**Canis lupus TPM4 (Tropomyosin 4)**

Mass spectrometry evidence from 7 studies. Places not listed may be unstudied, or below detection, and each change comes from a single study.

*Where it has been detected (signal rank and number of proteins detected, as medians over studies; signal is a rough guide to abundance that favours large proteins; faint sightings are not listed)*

• endothelial colony-forming cells | #140 of 7200 (1 study)
• mammary tumor | #260 of 2000 (1 study)

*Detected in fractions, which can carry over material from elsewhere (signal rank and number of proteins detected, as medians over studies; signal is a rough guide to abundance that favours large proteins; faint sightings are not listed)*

• adipose-derived mesenchymal stem cells, culture medium | #68 of 770 (1 study)
• distal colon, mucus | #210 of 3600 (1 study)
• duodenum, mucus | #210 of 3300 (1 study)
• proximal colon, mucus | #210 of 3200 (1 study)
• jejunum, mucus | #220 of 3500 (1 study)
• cecum, mucus | #230 of 2700 (1 study)
• ileum, mucus | #270 of 3100 (1 study)
• MDCK cells, extracellular vesicles | #180 of 780 (1 study)

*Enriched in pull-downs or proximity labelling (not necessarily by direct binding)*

• claudin 7 pull-down vs GFP alone [anti-GFP pull-downs from MDCK-C7 cells expressing tagged human claudins or GFP]: 2.4× (n=4)
• Pals1-APEX2-EGFP with H2O2 (0 min) vs no-peroxide control [streptavidin pull-downs of APEX2 proximity-labelled proteins from MDCK-II cells]: 8.9× (n=3)